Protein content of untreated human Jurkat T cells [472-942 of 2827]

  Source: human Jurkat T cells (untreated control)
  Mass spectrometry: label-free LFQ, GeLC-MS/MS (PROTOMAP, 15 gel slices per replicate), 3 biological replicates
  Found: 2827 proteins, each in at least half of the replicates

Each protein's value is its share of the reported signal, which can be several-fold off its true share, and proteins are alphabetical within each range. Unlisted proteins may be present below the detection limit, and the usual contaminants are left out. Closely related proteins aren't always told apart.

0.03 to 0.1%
  ADI1, Acireductone dioxygenase
  BID, BH3-interacting domain death agonist
  BUD31, Protein BUD31 homolog
  CAPG, Macrophage-capping protein
  CHCHD3, MICOS complex subunit MIC19
  CHLSN, Protein cholesin
  CHMP5, Charged multivesicular body protein 5
  COPS8, COP9 signalosome complex subunit 8
  CS, Citrate synthase, mitochondrial
  DNAJA1, DnaJ homolog subfamily A member 1
  EIF4E, Eukaryotic translation initiation factor 4E
  FKBP3, Peptidyl-prolyl cis-trans isomerase FKBP3
  H1-10, Histone H1.10
  HNRNPF, Heterogeneous nuclear ribonucleoprotein F
  HSP90B1, Endoplasmin
  LASP1, LIM and SH3 domain protein 1
  MAT2A, S-adenosylmethionine synthase isoform type-2
  MRFAP1, MORF4 family-associated protein 1
  MYCBP, c-Myc-binding protein
  MYH9, Myosin-9
  NDUFA6, NADH dehydrogenase [ubiquinone] 1 alpha subcomplex subunit 6
  NONO, Non-POU domain-containing octamer-binding protein
  NPM3, Nucleoplasmin-3
  NTPCR, Cancer-related nucleoside-triphosphatase
  PDIA3, Protein disulfide-isomerase A3
  PGLS, 6-phosphogluconolactonase
  PPIH, Peptidyl-prolyl cis-trans isomerase H
  PPP2R1A, Serine/threonine-protein phosphatase 2A 65 kDa regulatory subunit A alpha isoform
  PSMD10, 26S proteasome non-ATPase regulatory subunit 10
  PSMD11, 26S proteasome non-ATPase regulatory subunit 11
  PTRHD1, Putative peptidyl-tRNA hydrolase PTRHD1
  RAB14, Ras-related protein Rab-14
  RBX1, E3 ubiquitin-protein ligase RBX1
  RPS23, Small ribosomal subunit protein uS12
  SARNP, SAP domain-containing ribonucleoprotein
  SEC22B, Vesicle-trafficking protein SEC22b
  SLC25A5, ADP/ATP translocase 2
  SLC35A4, SLC35A4 upstream open reading frame protein
  SPCS3, Signal peptidase complex subunit 3
  STIP1, Stress-induced-phosphoprotein 1
  TBCB, Tubulin-folding cofactor B
  TFAM, Transcription factor A, mitochondrial
  TIMM9, Mitochondrial import inner membrane translocase subunit Tim9
  TKT, Transketolase
  TMED2, Transmembrane emp24 domain-containing protein 2
  TMX1, Thioredoxin-related transmembrane protein 1
  TUBA1A/TUBA3D/TUBA3C/…, Tubulin alpha-1A chain
  TXNDC12, Thioredoxin domain-containing protein 12
  UBA1, Ubiquitin-like modifier-activating enzyme 1
  UBE2M, NEDD8-conjugating enzyme Ubc12
  UFC1, Ubiquitin-fold modifier-conjugating enzyme 1
  UQCRH, Cytochrome b-c1 complex subunit 6, mitochondrial
  VCP, Transitional endoplasmic reticulum ATPase
  VMA21, Vacuolar ATPase assembly integral membrane protein VMA21
  XRCC6, X-ray repair cross-complementing protein 6

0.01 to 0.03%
  ABHD10, Palmitoyl-protein thioesterase ABHD10, mitochondrial
  ABHD14B, Putative protein-lysine deacylase ABHD14B
  ACAT1, Acetyl-CoA acetyltransferase, mitochondrial
  ACLY, ATP-citrate synthase
  ACTL6A, Actin-like protein 6A
  ACTR1A, Alpha-centractin
  ACTR2, Actin-related protein 2
  ACTR3, Actin-related protein 3
  AHCY, Adenosylhomocysteinase
  AHSA1, Activator of 90 kDa heat shock protein ATPase homolog 1
  AIMP1, Aminoacyl tRNA synthase complex-interacting multifunctional protein 1
  AIMP2, Aminoacyl tRNA synthase complex-interacting multifunctional protein 2
  AIP, AH receptor-interacting protein
  AK2, Adenylate kinase 2, mitochondrial
  AKR1B1, Aldo-keto reductase family 1 member B1
  AKR7A2, Aflatoxin B1 aldehyde reductase member 2
  ANXA1, Annexin A1
  ANXA5, Annexin A5
  ANXA6, Annexin A6
  APOO, MICOS complex subunit MIC26
  ARF5, ADP-ribosylation factor 5
  ARF6, ADP-ribosylation factor 6
  ARL2, ADP-ribosylation factor-like protein 2
  ARL2BP, ADP-ribosylation factor-like protein 2-binding protein
  ARL3, ADP-ribosylation factor-like protein 3
  ARL6IP1, ADP-ribosylation factor-like protein 6-interacting protein 1
  ARPC2, Actin-related protein 2/3 complex subunit 2
  ARPC5L, Actin-related protein 2/3 complex subunit 5-like protein
  ARPP19, cAMP-regulated phosphoprotein 19
  ATIC, Bifunctional purine biosynthesis protein ATIC
  ATP5F1C, ATP synthase F(1) complex subunit gamma, mitochondrial
  BAG2, BAG family molecular chaperone regulator 2
  BCAP31, B-cell receptor-associated protein 31
  BLVRB, Flavin reductase (NADPH)
  BRI3BP, BRI3-binding protein
  BRK1, Protein BRICK1
  BTF3L4, Transcription factor BTF3 homolog 4
  BUB3, Mitotic checkpoint protein BUB3
  C11orf98, Uncharacterized protein C11orf98
  CAND1, Cullin-associated NEDD8-dissociated protein 1
  CANX, Calnexin
  CAP1, Adenylyl cyclase-associated protein 1
  CAPRIN1, Caprin-1
  CASP3, Caspase-3
  CBX1, Chromobox protein homolog 1
  CBX5, Chromobox protein homolog 5
  CCDC124, Coiled-coil domain-containing protein 124
  CCT7, T-complex protein 1 subunit eta
  CD247, T-cell surface glycoprotein CD3 zeta chain
  CD3G, T-cell surface glycoprotein CD3 gamma chain
  CD59, CD59 glycoprotein
  CDC37, Hsp90 co-chaperone Cdc37
  CDV3, Protein CDV3 homolog
  CGGBP1, CGG triplet repeat-binding protein 1
  CHMP4B, Charged multivesicular body protein 4b
  CHTOP, Chromatin target of PRMT1 protein
  CHURC1, Protein Churchill
  CKS2, Cyclin-dependent kinases regulatory subunit 2
  CLIC4, Chloride intracellular channel protein 4
  CLNS1A, Methylosome subunit pICln
  CLTA, Clathrin light chain A
  CLTC, Clathrin heavy chain 1
  CNDP2, Cytosolic non-specific dipeptidase
  COA6, Cytochrome c oxidase assembly factor 6 homolog
  COMMD2, COMM domain-containing protein 2
  COMMD3, COMM domain-containing protein 3
  COMMD6, COMM domain-containing protein 6
  COPS6, COP9 signalosome complex subunit 6
  COPZ1, Coatomer subunit zeta-1
  CRYZ, Quinone oxidoreductase
  CSE1L, Exportin-2
  CSNK2A1/CSNK2A3, Casein kinase II subunit alpha
  CSRP1, Cysteine and glycine-rich protein 1
  CTSC, Dipeptidyl peptidase 1
  CTSD, Cathepsin D
  CYB5A, Cytochrome b5
  CYB5R3, NADH-cytochrome b5 reductase 3
  CYC1, Cytochrome c1, heme protein, mitochondrial
  CYRIB, CYFIP-related Rac1 interactor B
  DAZAP1, DAZ-associated protein 1
  DBN1, Drebrin
  DCK, Deoxycytidine kinase
  DCTN3, Dynactin subunit 3
  DCTPP1, dCTP pyrophosphatase 1
  DDA1, DET1- and DDB1-associated protein 1
  DDB1, DNA damage-binding protein 1
  DDX17, Probable ATP-dependent RNA helicase DDX17
  DDX39B, Spliceosome RNA helicase DDX39B
  DDX3X, ATP-dependent RNA helicase DDX3X
  DEK, Protein DEK
  DENR, Density-regulated protein
  DHX9, ATP-dependent RNA helicase A
  DIABLO, Diablo IAP-binding mitochondrial protein
  DIAPH1, Protein diaphanous homolog 1
  DNAJB1, DnaJ homolog subfamily B member 1
  DNAJC19, Mitochondrial import inner membrane translocase subunit TIM14
  DNAJC8, DnaJ homolog subfamily C member 8
  DNPH1, 5-hydroxymethyl-dUMP N-hydrolase
  DPYSL2, Dihydropyrimidinase-related protein 2
  DR1, Protein Dr1
  DTYMK, Thymidylate kinase
  ECHS1, Enoyl-CoA hydratase, mitochondrial
  EFHD2, EF-hand domain-containing protein D2
  EIF1AY, Eukaryotic translation initiation factor 1A, Y-chromosomal
  EIF3A, Eukaryotic translation initiation factor 3 subunit A
  EIF3E, Eukaryotic translation initiation factor 3 subunit E
  EIF3F, Eukaryotic translation initiation factor 3 subunit F
  EIF3G, Eukaryotic translation initiation factor 3 subunit G
  EIF3H, Eukaryotic translation initiation factor 3 subunit H
  EIF3I, Eukaryotic translation initiation factor 3 subunit I
  EIF3J, Eukaryotic translation initiation factor 3 subunit J
  EIF3M, Eukaryotic translation initiation factor 3 subunit M
  EIF4G1, Eukaryotic translation initiation factor 4 gamma 1
  EIF6, Eukaryotic translation initiation factor 6
  EMC4, ER membrane protein complex subunit 4
  EMC7, Endoplasmic reticulum membrane protein complex subunit 7
  EMD, Emerin
  ENO2, Gamma-enolase
  ENOPH1, Enolase-phosphatase E1
  ENSA, Alpha-endosulfine
  ENY2, Transcription and mRNA export factor ENY2
  EPRS1, Bifunctional glutamate/proline--tRNA ligase
  ERG28, Ergosterol biosynthetic protein 28 homolog
  ERGIC1, Endoplasmic reticulum-Golgi intermediate compartment protein 1
  ETFB, Electron transfer flavoprotein subunit beta
  EWSR1, RNA-binding protein EWS
  EZR, Ezrin
  FDFT1, Squalene synthase
  FDX1, Adrenodoxin, mitochondrial
  FEN1, Flap endonuclease 1
  FH, Fumarate hydratase, mitochondrial
  FIS1, Mitochondrial fission 1 protein
  FKBP4, Peptidyl-prolyl cis-trans isomerase FKBP4
  FKBP5, Peptidyl-prolyl cis-trans isomerase FKBP5
  FLNA, Filamin-A
  FLNB, Filamin-B
  FLYWCH2, FLYWCH family member 2
  FTH1, Ferritin heavy chain
  FTL, Ferritin light chain
  FUBP1, Far upstream element-binding protein 1
  FXN, Frataxin, mitochondrial
  G3BP1, Ras GTPase-activating protein-binding protein 1
  GANAB, Neutral alpha-glucosidase AB
  GCLC, Glutamate--cysteine ligase catalytic subunit
  GDI2, Rab GDP dissociation inhibitor beta
  GGCT, Gamma-glutamylcyclotransferase
  GINS1, DNA replication complex GINS protein PSF1
  GLIPR2, Golgi-associated plant pathogenesis-related protein 1
  GLOD4, Glyoxalase domain-containing protein 4
  GLRX3, Glutaredoxin-3
  GLTP, Glycolipid transfer protein
  GNAI2, Guanine nucleotide-binding protein G(i) subunit alpha-2
  GOT1, Aspartate aminotransferase, cytoplasmic
  GOT2, Aspartate aminotransferase, mitochondrial
  GRHPR, Glyoxylate reductase/hydroxypyruvate reductase
  GSTK1, Glutathione S-transferase kappa 1
  GTF2A2, Transcription initiation factor IIA subunit 2
  GUK1, Guanylate kinase
  HAGH, Hydroxyacylglutathione hydrolase, mitochondrial
  HDGF, Hepatoma-derived growth factor
  HIKESHI, Protein Hikeshi
  HLA-A, HLA class I histocompatibility antigen, A alpha chain
  HMGA1, High mobility group protein HMG-I/HMG-Y
  HMGCS1, Hydroxymethylglutaryl-CoA synthase, cytoplasmic
  HNRNPAB, Heterogeneous nuclear ribonucleoprotein A/B
  HNRNPDL, Heterogeneous nuclear ribonucleoprotein D-like
  HNRNPH3, Heterogeneous nuclear ribonucleoprotein H3
  HNRNPL, Heterogeneous nuclear ribonucleoprotein L
  HSPA4, Heat shock 70 kDa protein 4
  HSPA9, Stress-70 protein, mitochondrial
  HSPH1, Heat shock protein 105 kDa
  HYOU1, Hypoxia up-regulated protein 1
  IDH3A, Isocitrate dehydrogenase [NAD] subunit alpha, mitochondrial
  IDH3B, Isocitrate dehydrogenase [NAD] subunit beta, mitochondrial
  IDI1, Isopentenyl-diphosphate Delta-isomerase 1
  IFT25, Intraflagellar transport protein 25 homolog
  ILF2, Interleukin enhancer-binding factor 2
  IMMT, MICOS complex subunit MIC60
  IMPDH2, Inosine-5'-monophosphate dehydrogenase 2
  IPO5, Importin-5
  JPT2, Jupiter microtubule associated homolog 2
  KARS1, Lysine--tRNA ligase
  KGD4, Alpha-ketoglutarate dehydrogenase component 4
  KHDRBS1, KH domain-containing, RNA-binding, signal transduction-associated protein 1
  KHSRP, Far upstream element-binding protein 2
  KPNA2, Importin subunit alpha-1
  KPNB1, Importin subunit beta-1
  LAGE3, EKC/KEOPS complex subunit LAGE3
  LAMTOR1, Ragulator complex protein LAMTOR1
  LAMTOR2, Ragulator complex protein LAMTOR2
  LAMTOR5, Ragulator complex protein LAMTOR5
  LLPH, Protein LLP homolog
  LSM1, U6 snRNA-associated Sm-like protein LSm1
  LSM12, Protein LSM12
  LUC7L2, Putative RNA-binding protein Luc7-like 2
  LYPLA1, Acyl-protein thioesterase 1
  LYPLA2, Acyl-protein thioesterase 2
  LYRM7, Complex III assembly factor LYRM7
  MAD2L1, Mitotic spindle assembly checkpoint protein MAD2A
  MAP1LC3B2/MAP1LC3B/MAP1LC3A, Microtubule-associated protein 1 light chain 3 beta 2
  MARCKSL1, MARCKS-related protein
  MATR3, Matrin-3
  MBNL1, Muscleblind-like protein 1
  MCM2, DNA replication licensing factor MCM2
  MCM3, DNA replication licensing factor MCM3
  MCM4, DNA replication licensing factor MCM4
  MCM6, DNA replication licensing factor MCM6
  MCM7, DNA replication licensing factor MCM7
  MCRIP1, Mapk-regulated corepressor-interacting protein 1
  MESD, LRP chaperone MESD
  MGMT, Methylated-DNA--protein-cysteine methyltransferase
  MIS18A, Protein Mis18-alpha
  MIX23, Protein MIX23
  MOCS2, Molybdopterin synthase sulfur carrier subunit
  MRPL11, Large ribosomal subunit protein uL11m
  MRPL12, Large ribosomal subunit protein bL12m
  MRPL49, Large ribosomal subunit protein mL49
  MRPL53, Large ribosomal subunit protein mL53
  MRPS16, Small ribosomal subunit protein bS16m
  MRPS21, Small ribosomal subunit protein bS21m
  MRPS23, Small ribosomal subunit protein mS23
  MRPS28, Small ribosomal subunit protein bS1m
  MRPS6, Small ribosomal subunit protein bS6m
  MTHFD1, C-1-tetrahydrofolate synthase, cytoplasmic
  MYDGF, Myeloid-derived growth factor
  NAA10, N-alpha-acetyltransferase 10
  NAP1L4, Nucleosome assembly protein 1-like 4
  NAPA, Alpha-soluble NSF attachment protein
  NASP, Nuclear autoantigenic sperm protein
  NAXE, NAD(P)H-hydrate epimerase
  NDUFA12, NADH dehydrogenase [ubiquinone] 1 alpha subcomplex subunit 12
  NDUFA2, NADH dehydrogenase [ubiquinone] 1 alpha subcomplex subunit 2
  NDUFA3, NADH dehydrogenase [ubiquinone] 1 alpha subcomplex subunit 3
  NDUFA7, NADH dehydrogenase [ubiquinone] 1 alpha subcomplex subunit 7
  NDUFAF2, NADH dehydrogenase [ubiquinone] 1 alpha subcomplex assembly factor 2
  NDUFAF3, NADH dehydrogenase [ubiquinone] 1 alpha subcomplex assembly factor 3
  NDUFB10, NADH dehydrogenase [ubiquinone] 1 beta subcomplex subunit 10
  NDUFB3, NADH dehydrogenase [ubiquinone] 1 beta subcomplex subunit 3
  NDUFB4, NADH dehydrogenase [ubiquinone] 1 beta subcomplex subunit 4
  NDUFB5, NADH dehydrogenase [ubiquinone] 1 beta subcomplex subunit 5, mitochondrial
  NDUFB6, NADH dehydrogenase [ubiquinone] 1 beta subcomplex subunit 6
  NDUFB7, NADH dehydrogenase [ubiquinone] 1 beta subcomplex subunit 7
  NDUFB9, NADH dehydrogenase [ubiquinone] 1 beta subcomplex subunit 9
  NDUFC2/NDUFC2-KCTD14, NADH dehydrogenase [ubiquinone] 1 subunit C2
  NDUFS3, NADH dehydrogenase [ubiquinone] iron-sulfur protein 3, mitochondrial
  NDUFS4, NADH dehydrogenase [ubiquinone] iron-sulfur protein 4, mitochondrial
  NDUFS5, NADH dehydrogenase [ubiquinone] iron-sulfur protein 5
  NDUFS6, NADH dehydrogenase [ubiquinone] iron-sulfur protein 6, mitochondrial
  NDUFS7, NADH dehydrogenase [ubiquinone] iron-sulfur protein 7, mitochondrial
  NDUFS8, NADH dehydrogenase [ubiquinone] iron-sulfur protein 8, mitochondrial
  NDUFV2, NADH dehydrogenase [ubiquinone] flavoprotein 2, mitochondrial
  NENF, Neudesin
  NHERF1, Na(+)/H(+) exchange regulatory cofactor NHE-RF1
  NHP2, H/ACA ribonucleoprotein complex subunit 2
  NIPSNAP1, Protein NipSnap homolog 1
  NIPSNAP2, Protein NipSnap homolog 2
  NIT2, Omega-amidase NIT2
  NOSIP, Nitric oxide synthase-interacting protein
  NRAS, GTPase NRas
  NTMT1, N-terminal Xaa-Pro-Lys N-methyltransferase 1
  NUDC, Nuclear migration protein nudC
  NUDT2, Bis(5'-nucleosyl)-tetraphosphatase [asymmetrical]
  NUDT5, ADP-sugar pyrophosphatase
  OARD1, ADP-ribose glycohydrolase OARD1
  OCIAD2, OCIA domain-containing protein 2
  OSTF1, Osteoclast-stimulating factor 1
  P4HB, Protein disulfide-isomerase
  PABPC1/PABPC3, Polyadenylate-binding protein 1
  PARP1, Poly [ADP-ribose] polymerase 1
  PCBD1, Pterin-4-alpha-carbinolamine dehydratase
  PCMT1, Protein-L-isoaspartate(D-aspartate) O-methyltransferase
  PDAP1, 28 kDa heat- and acid-stable phosphoprotein
  PDCD10, Programmed cell death protein 10
  PDCD6, Programmed cell death protein 6
  PDE6D, Retinal rod rhodopsin-sensitive cGMP 3',5'-cyclic phosphodiesterase subunit delta
  PDIA6, Protein disulfide-isomerase A6
  PGRMC1, Membrane-associated progesterone receptor component 1
  PGRMC2, Membrane-associated progesterone receptor component 2
  PHGDH, D-3-phosphoglycerate dehydrogenase
  PHPT1, 14 kDa phosphohistidine phosphatase
  PITPNB, Phosphatidylinositol transfer protein beta isoform
  PLPBP, Pyridoxal phosphate homeostasis protein
  PMVK, Phosphomevalonate kinase
  POLR2I, DNA-directed RNA polymerase II subunit RPB9
  POMP, Proteasome maturation protein
  PPA2, Inorganic pyrophosphatase 2, mitochondrial
  PPIF, Peptidyl-prolyl cis-trans isomerase F, mitochondrial
  PPP1CA, Serine/threonine-protein phosphatase PP1-alpha catalytic subunit
  PPP1CB, Serine/threonine-protein phosphatase PP1-beta catalytic subunit
  PPP2CA, Serine/threonine-protein phosphatase 2A catalytic subunit alpha isoform
  PPT1, Palmitoyl-protein thioesterase 1
  PRAF2, PRA1 family protein 2
  PRKCSH, Glucosidase 2 subunit beta
  PRPF19, Pre-mRNA-processing factor 19
  PRPS1, Ribose-phosphate pyrophosphokinase 1
  PRPS2, Ribose-phosphate pyrophosphokinase 2
  PSAT1, Phosphoserine aminotransferase
  PSMB7, Proteasome subunit beta type-7
  PSMB9, Proteasome subunit beta type-9
  PSMC5, 26S proteasome regulatory subunit 8
  PSMC6, 26S proteasome regulatory subunit 10B
  PSMD13, 26S proteasome non-ATPase regulatory subunit 13
  PSMD14, 26S proteasome non-ATPase regulatory subunit 14
  PSMD7, 26S proteasome non-ATPase regulatory subunit 7
  PSMD8, 26S proteasome non-ATPase regulatory subunit 8
  PSMD9, 26S proteasome non-ATPase regulatory subunit 9
  PSME3, Proteasome activator complex subunit 3
  PSMG3, Proteasome assembly chaperone 3
  PTP4A2/PTP4A1, Protein tyrosine phosphatase type IVA 2
  PTPRCAP, Protein tyrosine phosphatase receptor type C-associated protein
  PTRH2, Peptidyl-tRNA hydrolase 2, mitochondrial
  RAB1A, Ras-related protein Rab-1A
  RAB2A, Ras-related protein Rab-2A
  RAB5A, Ras-related protein Rab-5A
  RBBP7, Histone-binding protein RBBP7
  RBM4/RBM4B, RNA-binding protein 4
  RBMX/RBMXL1, RNA-binding motif protein, X chromosome
  REXO2, Oligoribonuclease, mitochondrial
  RFC2, Replication factor C subunit 2
  RGS10, Regulator of G-protein signaling 10
  RNASEH2A, Ribonuclease H2 subunit A
  RNASEH2B, Ribonuclease H2 subunit B
  RNH1, Ribonuclease inhibitor
  RPA2, Replication protein A 32 kDa subunit
  RPIA, Ribose-5-phosphate isomerase
  RPL3, Large ribosomal subunit protein uL3
  RPL5, Large ribosomal subunit protein uL18
  RPL6, Large ribosomal subunit protein eL6
  RPRD1B, Regulation of nuclear pre-mRNA domain-containing protein 1B
  RTN4, Reticulon-4
  RTRAF, RNA transcription, translation and transport factor protein
  SAFB, Scaffold attachment factor B1
  SAP18, Histone deacetylase complex subunit SAP18
  SDF2L1, Stromal cell-derived factor 2-like protein 1
  SDHB, Succinate dehydrogenase [ubiquinone] iron-sulfur subunit, mitochondrial
  SEC11A, Signal peptidase complex catalytic subunit SEC11A
  SEC13, Protein SEC13 homolog
  SEPTIN2, Septin-2
  SEPTIN7, Septin-7
  SEPTIN9, Septin-9
  SF3A1, Splicing factor 3A subunit 1
  SF3A3, Splicing factor 3A subunit 3
  SF3B1, Splicing factor 3B subunit 1
  SF3B2, Splicing factor 3B subunit 2
  SFXN1, Sideroflexin-1
  SGTA, Small glutamine-rich tetratricopeptide repeat-containing protein alpha
  SHMT2, Serine hydroxymethyltransferase, mitochondrial
  SIVA1, Apoptosis regulatory protein Siva
  SKIC8, Superkiller complex protein 8
  SLC25A3, Solute carrier family 25 member 3
  SMAP, Small acidic protein
  SMIM20, Small integral membrane protein 20
  SMNDC1, Survival of motor neuron-related-splicing factor 30
  SNX3, Sorting nexin-3
  SOD2, Superoxide dismutase [Mn], mitochondrial
  SPCS2, Signal peptidase complex subunit 2
  SPTAN1, Spectrin alpha chain, non-erythrocytic 1
  SPTBN1, Spectrin beta chain, non-erythrocytic 1
  SRM, Spermidine synthase
  SRP19, Signal recognition particle 19 kDa protein
  SRPRB, Signal recognition particle receptor subunit beta
  SRSF6, Serine/arginine-rich splicing factor 6
  SRSF9, Serine/arginine-rich splicing factor 9
  SSB, Lupus La protein
  SSR1, Translocon-associated protein subunit alpha
  STOML2, Stomatin-like protein 2, mitochondrial
  STRAP, Serine-threonine kinase receptor-associated protein
  SUCLG1, Succinate--CoA ligase [ADP/GDP-forming] subunit alpha, mitochondrial
  SUGT1, Protein SGT1 homolog
  SUMO1, Small ubiquitin-related modifier 1
  SYNCRIP, Heterogeneous nuclear ribonucleoprotein Q
  SYNGR2, Synaptogyrin-2
  TCEA1, Transcription elongation factor A protein 1
  TCP1, T-complex protein 1 subunit alpha
  THYN1, Thymocyte nuclear protein 1
  TIMM10, Mitochondrial import inner membrane translocase subunit Tim10
  TIMM8B, Mitochondrial import inner membrane translocase subunit Tim8 B
  TIPRL, TIP41-like protein
  TLN1, Talin-1
  TMA7/TMA7B, Translation machinery-associated protein 7
  TMED4, Transmembrane emp24 domain-containing protein 4
  TMEM97, Sigma intracellular receptor 2
  TOMM20, Mitochondrial import receptor subunit TOM20 homolog
  TOMM5, Mitochondrial import receptor subunit TOM5 homolog
  TPD52L2, Tumor protein D54
  TPM2, Tropomyosin beta chain
  TRA2B, Transformer-2 protein homolog beta
  TRIM28, Transcription intermediary factor 1-beta
  TTC9C, Tetratricopeptide repeat protein 9C
  TUFM, Elongation factor Tu, mitochondrial
  TWF2, Twinfilin-2
  TXNL4A, Thioredoxin-like protein 4A
  U2AF2, Splicing factor U2AF 65 kDa subunit
  UBE2A, Ubiquitin-conjugating enzyme E2 A
  UBE2G1, Ubiquitin-conjugating enzyme E2 G1
  UBE2K, Ubiquitin-conjugating enzyme E2 K
  UBE2L6, Ubiquitin/ISG15-conjugating enzyme E2 L6
  UBE2S, Ubiquitin-conjugating enzyme E2 S
  UBL4A, Ubiquitin-like protein 4A
  UCHL3, Ubiquitin carboxyl-terminal hydrolase isozyme L3
  UCK2, Uridine-cytidine kinase 2
  UQCRB, Cytochrome b-c1 complex subunit 7
  UQCRC2, Cytochrome b-c1 complex subunit 2, mitochondrial
  UQCRFS1/UQCRFS1P1, Cytochrome b-c1 complex subunit Rieske, mitochondrial
  UQCRQ, Cytochrome b-c1 complex subunit 8
  USP14, Ubiquitin carboxyl-terminal hydrolase 14
  VAMP2, Vesicle-associated membrane protein 2
  VAT1, Synaptic vesicle membrane protein VAT-1 homolog
  VDAC3, Non-selective voltage-gated ion channel VDAC3
  VIRMA, Protein virilizer homolog
  VPS25, Vacuolar protein-sorting-associated protein 25
  VPS28, Vacuolar protein sorting-associated protein 28 homolog
  VTA1, Vacuolar protein sorting-associated protein VTA1 homolog
  WDR1, WD repeat-containing protein 1
  XRCC5, X-ray repair cross-complementing protein 5
  ZNRD2, Protein ZNRD2